## ftsL (Cell division protein FtsL) in Escherichia coli [P0AEN4]

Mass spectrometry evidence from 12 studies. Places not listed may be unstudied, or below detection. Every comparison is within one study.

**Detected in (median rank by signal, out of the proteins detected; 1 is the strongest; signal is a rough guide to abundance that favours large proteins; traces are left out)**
cultured cells: #1300 of 2000 (7 studies, 1100 to 1700)
cultured cells (Escherichia coli with Escherichia virus T7): #1600 of 2700 (1 study)

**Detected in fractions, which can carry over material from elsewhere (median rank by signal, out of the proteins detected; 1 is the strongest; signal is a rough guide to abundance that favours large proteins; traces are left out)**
cultured cells, membrane vesicles, gradient fraction 6: #570 of 2000 (1 study)
cultured cells, membrane vesicles, gradient fraction 5: #580 of 2000 (1 study)
cultured cells, membranes: #590 of 2000 (1 study)

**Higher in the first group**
lon E240K suppressor vs rnpA49 parent, both at 40 C — Escherichia coli K-12 MG1655 cultures — 1.5x (n=2)
5x rnpA49 amplification vs rnpA49 parent, both at 40 C — Escherichia coli K-12 MG1655 cultures — 1.6x (n=2)

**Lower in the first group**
editing-deficient IleRS vs wild-type IleRS, both with clpB deletion and norvaline added — Escherichia coli K-12 cells — 1.9x (n=4)
norvaline added vs no addition, editing-deficient IleRS with clpB deletion — Escherichia coli K-12 cells — 1.6x (n=4)
fur ryhB double deletion vs wild type, anaerobic growth — uropathogenic Escherichia coli CFT073 cells grown in MOPS glucose minimal medium — 1.6x (n=3)

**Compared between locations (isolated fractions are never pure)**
Tris/Triton X-100-soluble fraction vs Tris-soluble fraction — Escherichia coli K-12 MG1655 cells grown in LB to early stationary phase — quantified only in Triton-soluble (n=3)